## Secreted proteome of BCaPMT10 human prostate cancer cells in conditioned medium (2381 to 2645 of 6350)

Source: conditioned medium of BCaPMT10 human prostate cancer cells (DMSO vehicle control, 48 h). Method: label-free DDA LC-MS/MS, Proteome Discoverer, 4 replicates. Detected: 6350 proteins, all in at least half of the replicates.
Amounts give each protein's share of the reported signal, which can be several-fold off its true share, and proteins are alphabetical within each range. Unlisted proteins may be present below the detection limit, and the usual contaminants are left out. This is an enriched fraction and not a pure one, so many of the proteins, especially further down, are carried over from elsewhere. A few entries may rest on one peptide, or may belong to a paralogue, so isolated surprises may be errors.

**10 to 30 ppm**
gene	accession
ABCA9	Q8IUA7
ABHD14B	Q96IU4
ABHD16B	Q9H3Z7
ACAD11	Q709F0
ACBD7	Q8N6N7
ADD1	P35611
ADRA2B	P18089
AFG3L2	Q9Y4W6
AHNAK2	Q8IVF2
ALDH3A2	P51648
AMOT	Q4VCS5
ANLN	Q9NQW6
AP1M2	Q9Y6Q5
ARHGAP1	Q07960
ARHGAP12	Q8IWW6
ARHGEF11	O15085
ARPC5L	Q9BPX5
ARRDC1	Q8N5I2
ASAH1	Q13510
ASTN2	O75129
ATP5F1EP2	Q5VTU8
ATP5MG	O75964
AUP1	Q9Y679
BARGIN	Q6ZT62
BAZ2A	Q9UIF9
BCL2L1	Q07817
BDP1	A6H8Y1
BTN2A1	Q7KYR7
BUB1	O43683
CACNG6	Q9BXT2
CBX1	P83916
CD93	Q9NPY3
CDK17	Q00537
CDK2	P24941
CGB2	Q6NT52
CISD1	Q9NZ45
CLEC16A	Q2KHT3
COPS3	Q9UNS2
COX7A2	P14406
CRKL	P46109
CSPG4	Q6UVK1
CXCL2	P19875
DAP3	P51398
DENND10	Q8TCE6
DHRS3	O75911
DHRS9	Q9BPW9
DHX38	Q92620
DLK2	Q6UY11
DNAH12	Q6ZR08
DNAJC8	O75937
DNM3	Q9UQ16
DOCK2	Q92608
DPAGT1	Q9H3H5
DPM1	O60762
DSCC1	Q9BVC3
DSG3	P32926
DTL	Q9NZJ0
DYNLL2	Q96FJ2
DYSF	O75923
EEA1	Q15075
EED	O75530
EEF1E1	O43324
EEF2K	O00418
EFNB3	Q15768
EHHADH	Q08426
ELAC2	Q9BQ52
ENOPH1	Q9UHY7
EPB41L2	O43491
EPHA8	P29322
EPHB2	P29323
EPS8L2	Q9H6S3
ERBB2	P04626
ERC1	Q8IUD2
ERGIC3	Q9Y282
EVC2	Q86UK5
EXOSC10	Q01780
FLII	Q13045
FLOT2	Q14254
FMOD	Q06828
FRYL	O94915
FUCA1	P04066
FYTTD1	Q96QD9
FZD6	O60353
GAL	P22466
GALNT10	Q86SR1
GBA3	Q9H227
GFPT2	O94808
GFUS	Q13630
GNA11	P29992
GORASP2	Q9H8Y8
GPD2	P43304
GPRIN3	Q6ZVF9
GPT2	Q8TD30
GRIPAP1	Q4V328
GTF3C5	Q9Y5Q8
GTPBP1	O00178
HACD3	Q9P035
HINT2	Q9BX68
HS3ST1	O14792
HSP90AB4P	Q58FF6
ICAM1	P05362
ICAM5	Q9UMF0
IFT56	A0AVF1
IGSF10	Q6WRI0
IK	Q13123
ILVBL	A1L0T0
IMPDH1	P20839
INPP5J	Q15735
INVS	Q9Y283
IQSEC1	Q6DN90
IRF6	O14896
ISG15	P05161
KCNS1	Q96KK3
KCNS2	Q9ULS6
KIF11	P52732
KIF15	Q9NS87
KIF4A	O95239
L1CAM	P32004
LBX1	P52954
LGALS8	O00214
LRRC1	Q9BTT6
LRRC31	Q6UY01
LSM3	P62310
LSM8	O95777
LTBP2	Q14767
MAD1L1	Q9Y6D9
MAFK	O60675
MAP1A	P78559
MAP4K4	O95819
MBOAT7	Q96N66
MCCC1	Q96RQ3
MCU	Q8NE86
MED6	O75586
METTL17	Q9H7H0
MFAP1	P55081
MLEC	Q14165
MPI	P34949
MRPL14	Q6P1L8
MRPL37	Q9BZE1
MRPL47	Q9HD33
MRPS21	P82921
MRPS34	P82930
MTHFD1L	Q6UB35
NAE1	Q13564
NBAS	A2RRP1
NCAPH	Q15003
NDUFA4	O00483
NDUFA9	Q16795
NDUFB10	O96000
NDUFV1	P49821
NEMF	O60524
NIPSNAP2	O75323
NPM3	O75607
NPR2	P20594
NSUN4	Q96CB9
NT5C2	P49902
NT5DC1	Q5TFE4
NUP50	Q9UKX7
NXF1	Q9UBU9
NXN	Q6DKJ4
OGDHL	Q9ULD0
OR2L3	Q8NG85
OR6Y1	Q8NGX8
OSMR	Q99650
OXSR1	O95747
PAFAH1B2	P68402
PARN	O95453
PCYT1A	P49585
PDHA2	P29803
PDLIM5	Q96HC4
PDP1	Q9P0J1
PELO	Q9BRX2
PGRMC2	O15173
PIKFYVE	Q9Y2I7
PLS1	Q14651
PMEPA1	Q969W9
PMS2	P54278
PNPO	Q9NVS9
POLR2E	P19388
POLR2H	P52434
POLRMT	O00411
PPHLN1	Q8NEY8
PPP1R12A	O14974
PPP1R13L	Q8WUF5
PPP4C	P60510
PROS1	P07225
PRRC2C	Q9Y520
PSMB9	P28065
PSPH	P78330
PTBP3	O95758
PUM3	Q15397
PURA	Q00577
RAB11FIP1	Q6WKZ4
RALA	P11233
RCN2	Q14257
REXO2	Q9Y3B8
RFC2	P35250
RHEB	Q15382
RHOB	P62745
RNF207	Q6ZRF8
RNF39	Q9H2S5
ROCK1	Q13464
ROCK2	O75116
RP2	O75695
RRS1	Q15050
SART3	Q15020
SEC23B	Q15437
SETD3	Q86TU7
SH3BP1	Q9Y3L3
SLC12A4	Q9UP95
SLC25A18	Q9H1K4
SLC38A10	Q9HBR0
SLC43A3	Q8NBI5
SLC7A1	P30825
SLC7A11	Q9UPY5
SNAP29	O95721
SNCAIP	Q9Y6H5
SON	P18583
SOS2	Q07890
STAM	Q92783
STAMBP	O95630
STIM1	Q13586
STT3B	Q8TCJ2
SYMPK	Q92797
SYNGAP1	Q96PV0
SYNJ1	O43426
SYNJ2BP	P57105
TATDN2	Q93075
TBC1D13	Q9NVG8
TBC1D8B	Q0IIM8
TIMP4	Q99727
TIPRL	O75663
TMED2	Q15363
TMED4	Q7Z7H5
TMEM131	Q92545
TMEM205	Q6UW68
TNFRSF21	O75509
TP53I3	Q53FA7
TRPC1	P48995
TSFM	P43897
TSPAN14	Q8NG11
TST	Q16762
TWF2	Q6IBS0
TXLNA	P40222
TYK2	P29597
UBE2Z	Q9H832
UGT1A7	Q9HAW7
UGT2B17	O75795
UQCRQ	O14949
URB1	O60287
UTP14A	Q9BVJ6
VASP	P50552
VCAN	P13611
VTA1	Q9NP79
WDR11	Q9BZH6
WDR18	Q9BV38
WDR36	Q8NI36
WDR75	Q8IWA0
WWP1	Q9H0M0
XPO6	Q96QU8
YTHDF3	Q7Z739
ZBTB1	Q9Y2K1
ZFP1	Q6P2D0
ZNF185	O15231
ZNF207	O43670